Vitis vinifera VIT_08s0007g03620 60S acidic ribosomal protein P2B [D7TJ45]

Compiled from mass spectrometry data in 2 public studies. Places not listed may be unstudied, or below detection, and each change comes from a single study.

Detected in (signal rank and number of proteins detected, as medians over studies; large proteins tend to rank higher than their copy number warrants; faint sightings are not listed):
* leaf petiole | #520 of 3900 (1 study)
* leaf petiole (Vitis vinifera with Grapevine red blotch virus) | #680 of 4000 (1 study)
* leaf (Vitis vinifera with Grapevine red blotch virus) | #1100 of 3000 (1 study)
* leaf | #1100 of 2900 (1 study)
* berry mesocarp | #730 of 1400 (1 study)
* young leaf | #1000 of 2400 (1 study)
* young leaf (Vitis vinifera with Grapevine red blotch virus) | #1100 of 2400 (1 study)

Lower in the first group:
* berry mesocarp of Niagara Rosada grapevine; veraison vs pre-veraison: 1.6× (n=3)